# SUMO1 (Small ubiquitin-related modifier 1), Oryza sativa [P55857]

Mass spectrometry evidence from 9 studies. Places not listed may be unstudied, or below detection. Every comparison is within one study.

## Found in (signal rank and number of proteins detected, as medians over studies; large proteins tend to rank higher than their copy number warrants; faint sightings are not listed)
- shoot	no. 260 of 4300 (1 study)
- shoot (Oryza sativa with Rhizoctonia solani)	no. 280 of 4300 (1 study)
- cultured cells	no. 350 of 1900 (1 study)
- leaf	no. 2000 of 6800 (6 studies, 280 to 6800)
- seed	no. 2300 of 6000 (1 study)
- seedling	no. 2700 of 4200 (1 study)